Title: Large extracellular vesicles versus whole-cell lysate of human SW480 colorectal cancer cells [1-390 of 781]

Large extracellular vesicles, also called microparticles, bud directly from the plasma membrane. They were collected from the medium of SW480 human colorectal adenocarcinoma cells by medium-speed centrifugation and density separation. They were compared with whole-cell lysate of the same cells, so the differences reflect what is packaged into these vesicles rather than changes in expression.

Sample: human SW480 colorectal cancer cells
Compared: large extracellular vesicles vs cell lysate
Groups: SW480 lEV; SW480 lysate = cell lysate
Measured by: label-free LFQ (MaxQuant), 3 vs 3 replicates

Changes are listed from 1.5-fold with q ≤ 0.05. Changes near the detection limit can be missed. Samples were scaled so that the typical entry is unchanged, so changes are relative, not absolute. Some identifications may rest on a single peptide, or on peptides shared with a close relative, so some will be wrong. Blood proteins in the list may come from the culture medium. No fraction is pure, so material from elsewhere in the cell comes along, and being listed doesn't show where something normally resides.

Of 1060 proteins compared, 477 were higher and 304 lower in “SW480 lEV” than in “SW480 lysate”.

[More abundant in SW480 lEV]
gene name,factor
MYO1C,950x
MYO1D,800x
ITGA6,200x
EGFR,200x
ANO1,200x
SLC2A1,160x
ITGB4,150x
ITGB1,150x
ITGAV,140x
EPHA2,120x
NIBAN2,120x
GNA13,120x
DOCK9,97x
ITGB5,91x
EHD4,84x
CDCP1,81x
CYFIP1,78x
YES1,71x
PKP3,70x
NDRG1,70x
KIF23,70x
EPCAM,68x
GNAS,68x
NCKAP1,60x
BAIAP2,52x
EHD1,51x
SNAP23,46x
DLG1,46x
STRA6,41x
SDCBP,38x
MYO1B,37x
HLA-A,37x
SLC16A3,36x
ACSL4,33x
SLC1A5,31x
CAB39,28x
B2M,28x
GNAQ,28x
RALA,25x
CASK,24x
PKP2,24x
SLC3A2,24x
PPFIBP1,23x
TJP1,22x
DDAH2,22x
KRAS,20x
GNAI3,20x
RALB,20x
ANXA6,20x
ATP1B1,19x
RP2,19x
ATP1A1,19x
EPS8,19x
EPS8L2,18x
IQGAP1,18x
ALDH1A3,18x
SLC4A7,17x
AFDN,16x
RACGAP1,16x
CD9,16x
LCK,16x
GNAI2,16x
ATP1B3,16x
GNB1,15x
PDCD10,15x
ARF6,14x
GNB2,14x
CD59,13x
ACTN4,13x
CTNND1,13x
SLC7A5,13x
PLXNB2,12x
VAT1,12x
MYO6,11x
PTK7,11x
STK24,11x
MYO18A,11x
RHOB,11x
DBNL,11x
TWF1,11x
RAP1B,11x
BROX,11x
GSN,11x
TJP2,10x
RAB35,10x
RDX,10x
CDH1,10x
MSN,9.9x
ACTN1,9.9x
BSG,9.7x
CLIC4,9.5x
MARCKSL1,9.3x
EXOC2,9.3x
ACTR2,9.2x
CNP,9x
DOCK7,9x
ACAT2,9x
LIN7C,8.9x
NHERF1,8.7x
EPB41L2,8.5x
CD46,8.4x
SLC29A1,8.2x
MARCKS,8.1x
ARPC1A,7.9x
SLC16A1,7.7x
ARPC5L,7.6x
ACTR3,7.5x
RAB22A,7.3x
ARPC2,7.2x
IDH1,7.1x
FLNB,7.1x
CTNNA1,7x
CD81,7x
RAC1,7x
ASS1,6.8x
TSG101,6.7x
RAB6A,6.5x
ARPC4-TTLL3,6.4x
FDPS,6.4x
ARPC3,6.4x
EPB41,6.4x
ARPC1B,6.3x
ARPC5,6.3x
LYN,6.2x
JUP,6.2x
ACTG1,6.2x
DNM2,6.1x
NDRG3,6x
RHOG,5.9x
CAPZA1,5.9x

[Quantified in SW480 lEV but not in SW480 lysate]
gene,replicates detected
SLC2A3,3/3
TACSTD2,3/3
NT5E,3/3
CD44,3/3
LSR,3/3
MCAM,3/3
IGSF8,3/3
SLC1A4,3/3
IQGAP2,3/3
PTGFRN,3/3
ARRDC1,3/3
CLDN7,3/3
HLA-B,3/3
BAIAP2L1,3/3
SRGAP2,3/3
ATP2B4,3/3
GNA11,3/3
MELTF,3/3
GNG12,3/3
FARP1,3/3
EFNB1,3/3
PLXNA1,3/3
L1CAM,3/3
ITGA3,3/3
TPBG,3/3
ZDHHC5,3/3
DYNC2H1,3/3
PTPRA,3/3
AHCYL1,3/3
CEACAM1,3/3
SLC44A1,3/3
FYN,3/3
ERBIN,3/3
CD276,3/3
STXBP1,3/3
CD82,3/3
DLG3,3/3
RAP2C,3/3
DOCK9,3/3
GOLGA7,3/3
SLC7A1,3/3
FMNL2,3/3
SLC5A6,3/3
SCARB1,3/3
STXBP2,3/3
F11R,3/3
NCSTN,3/3
LIMA1,3/3
ANO6,3/3
PLSCR3,3/3
MFGE8,3/3
RHOF,3/3
LRRC57,3/3
NHERF2,3/3
SLC44A2,3/3
GPC4,3/3
CXADR,3/3
GNAI1,3/3
ENTPD8,3/3
SLC38A5,3/3
CLIC5,3/3
MARK2,3/3
POTEE,3/3
ANLN,3/3
RAP1A,3/3
EPHB2,3/3
SLC38A1,3/3
EXOC7,3/3
MST1R,3/3
LRRC1,3/3
AFAP1L2,3/3
CSNK1G3,3/3
TRIM23,3/3
CLDND1,3/3
LLGL1,3/3
SLC30A1,3/3
NIBAN1,3/3
TNFRSF10B,3/3
DAG1,3/3
PLXND1,3/3
GNAO1,3/3
BRK1,3/3
CDC42BPB,3/3
ACTN4,3/3
CD55,3/3
TRIM29,3/3
RHBDF2,3/3
LRRC8A,3/3
SLK,3/3
CTDSP1,3/3
CHMP4B,3/3
ADGRG1,3/3
NF1,3/3
ACSS2,3/3
SBF1,3/3
GDI1,3/3
SORBS1,3/3
TXNIP,3/3
GRK6,3/3
PRAG1,3/3
RIPOR1,3/3
APCDD1,3/3
MINK1,3/3
SLC7A6,3/3
MEAK7,3/3
NPTN,3/3
PLXNB1,3/3
AIDA,3/3
SH3BP4,3/3
SLC39A14,3/3
MPP7,3/3
CDH3,3/3
PTPRK,3/3
JAK1,3/3
ROBO1,3/3
SRC,3/3
ABCC1,3/3
ATP2B1,3/3
EDAR,3/3
EPHA4,3/3
HLA-C,3/3
MET,3/3
IQGAP3,3/3
SEPT6,3/3
GLIPR2,3/3
SHKBP1,3/3
RHOC,3/3
ABR,3/3
PPFIA1,3/3
NGFR,3/3

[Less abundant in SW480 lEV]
gene name,factor
NONO,520x
DDX5,410x
NCL,330x
LRPPRC,270x
DHX9,270x
VIM,260x
HMGB1,180x
ATP5F1A,130x
HNRNPU,130x
HSPD1,120x
HSPA9,110x
SHMT2,110x
PARP1,110x
CBX3,100x
SF3B3,100x
XRCC5,92x
HNRNPC,87x
ATP5F1B,86x
XRCC6,78x
SET,76x
HNRNPH1,62x
DDX39B,56x
CS,55x
HNRNPF,54x
GOT2,54x
ILF2,54x
LMNA,50x
TOP1,47x
HNRNPA2B1,43x
NPM1,40x
ELAVL1,40x
ETFB,39x
PDIA4,37x
HNRNPA3,34x
PRPF8,33x
H1-2,33x
HNRNPAB,28x
PTBP1,27x
GANAB,26x
SNRPN,26x
H2AZ2,24x
SLC25A6,23x
HNRNPD,23x
RPL32,23x
SERPINH1,21x
SNRPD1,19x
HSPE1,18x
EIF4G1,17x
DUT,17x
PFAS,15x
KARS1,15x
KRT18,15x
FEN1,15x
RPN1,15x
PRKDC,14x
RPL23A,14x
LRRC59,14x
C1QBP,14x
KRT19,14x
RPLP2,13x
CANX,13x
HNRNPK,13x
SNRPD3,13x
RPS10,13x
U2AF2,13x
VARS1,12x
CHORDC1,10x
HYOU1,10x
HNRNPA1,10x
SNRPD2,10x
H3-7,9.9x
GCN1,9.8x
H2BC12L,9.6x
RPL24,9.5x
BTF3,9.2x
H3C1,9.2x
SF3B1,8.8x
PDIA3,8.8x
FARSB,8.7x
HSP90B1,8.6x
COPB1,8.6x
YBX1,8.4x
EIF3C,8.1x
EIF3A,7.9x
PA2G4,7.9x
G3BP1,7.8x
RPL28,7.8x
RPL13,7.8x
RPS23,7.7x
H2BC21,7.6x
MDH2,7.6x
RPL15,7.5x
EIF3F,7.5x
COPG1,7.4x
TOMM34,7.4x
HSPA5,7.3x
DDX1,6.8x
PRMT1,6.7x
RPL8,6.5x
DDX19A,6.4x
H4C1,6.3x
RPS5,6.1x
DDB1,5.8x
CTPS1,5.8x
LARS1,5.6x
MAT2A,5.6x
DDOST,5.5x
RPL19,5.5x
RPS27,5.2x
EIF3B,5.1x
RPL27A,5.1x
VDAC1,5x
RPL35,4.9x
RPS14,4.9x
RPL26,4.9x
RPL36,4.8x
RPL7A,4.8x
RPL13A,4.8x
RPL3,4.8x
PCBP2,4.7x
RPL4,4.7x
RPS19,4.7x
RPS12,4.7x
RPLP1,4.6x
RPL35A,4.6x
SYNCRIP,4.6x
H2AC20,4.6x
RPL23,4.6x
RPL18A,4.5x
EIF3L,4.5x

The vesicle side is dominated by plasma membrane and cortical proteins: integrins, EGFR, the glucose transporters SLC2A1 and SLC2A3, EPCAM, CD44 and claudin-7. Nuclear proteins such as NONO, NCL and PARP1 are strongly depleted in the vesicles. So are mitochondrial proteins such as ATP synthase subunits, HSPA9, citrate synthase and GOT2.